Title: CAR 26:1

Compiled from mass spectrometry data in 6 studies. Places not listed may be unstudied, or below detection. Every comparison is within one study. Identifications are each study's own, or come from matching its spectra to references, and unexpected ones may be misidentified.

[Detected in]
- blood plasma (Homo sapiens); 1 study
- blood serum (Homo sapiens); 1 study
- blood serum (Homo sapiens with Plasmodium falciparum); 1 study
- liver (Mus musculus); 1 study
- lung (Mus musculus); 1 study
- blood plasma (Mus musculus); 1 study
- blood serum (Rattus norvegicus); 1 study
- blood plasma (Rattus norvegicus); 1 study
- heart (Rattus norvegicus); 1 study
- liver (Rattus norvegicus); 1 study